== PP_1821 – Glutathione S-transferase family protein in Pseudomonas putida [Q88LV6] ==

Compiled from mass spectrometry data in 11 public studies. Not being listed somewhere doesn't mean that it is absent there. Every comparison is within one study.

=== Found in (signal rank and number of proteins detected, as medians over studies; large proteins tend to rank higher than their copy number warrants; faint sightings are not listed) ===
  cultured cells  no. 1000 of 2000 (11 studies, middle half 900 to 1100)

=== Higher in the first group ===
  0.2 mM NaF vs no NaF in crcB deletion, in Pseudomonas putida KT2440 cells in early exponential growth: 1.8× (n=3)

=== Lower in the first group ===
  p-coumarate added to D-alanine and L-malate vs D-alanine and L-malate alone, in engineered Pseudomonas putida KT2440 strain grown in M9 minimal medium: 1.6× (n=3)
  isoprenol vs no isoprenol, in Pseudomonas putida KT2440 strain HGL0500 cultured in M9 glucose medium: 1.6× (n=3)
  isoprenol vs no isoprenol, in Pseudomonas putida KT2440 strain HGL0638 cultured in M9 glucose medium: 1.8× (n=3)
  glucose with acetate vs glucose alone, in Pseudomonas putida KT2440 wild-type strain cultures: 1.9× (n=3)
  CRISPRi PP_0368+PP_0528+PP_0812 vs control strain, in Pseudomonas putida KT2440 CRISPRi strains engineered for isoprenol production: 2.4× (n=3)
  CRISPRi PP_0751+PP_4191 vs control strain, in Pseudomonas putida KT2440 CRISPRi strains engineered for isoprenol production: 1.8× (n=3)
  CRISPRi PP_0812+PP_0813 vs control strain, in Pseudomonas putida KT2440 CRISPRi strains engineered for isoprenol production: 3.2× (n=3)
  gacA E197K and fabB L77P double mutant vs parental strain, both grown in 100 mM acetate, in genome-reduced Pseudomonas putida KT2440 SEM1.4 cells grown on acetate minimal medium: quantified only in Parental (n=4)